# gshA, Glutamate--cysteine ligase, Pseudomonas aeruginosa [Q9HTY6]

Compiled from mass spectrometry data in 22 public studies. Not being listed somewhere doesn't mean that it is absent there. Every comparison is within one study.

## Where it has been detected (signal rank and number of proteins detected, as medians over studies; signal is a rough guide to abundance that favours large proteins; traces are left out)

- cultured cells (Pseudomonas aeruginosa with Pseudomonas phage WCHPA-P1) | rank 510 of 3400 (1 study)
- cultured cells (Pseudomonas aeruginosa with Pseudomonas phage phiKZ) | rank 740 of 3000 (2 studies, 600 to 870)
- cultured cells | rank 900 of 2700 (19 studies, middle half 770 to 1000)
- pellicle biofilm | rank 1100 of 1800 (1 study)
- intracellular in epithelial cells (Pseudomonas aeruginosa with Homo sapiens) | rank 1900 of 4200 (1 study)

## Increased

- nutrient-replete growth vs 48 h nitrogen starvation — Pseudomonas aeruginosa UCBPP-PA14 cells in MOPS minimal medium — 2.1-fold (n=4)
- 3 h vs 1 h of growth — Pseudomonas aeruginosa PA14 liquid cultures — 1.6-fold (n=4)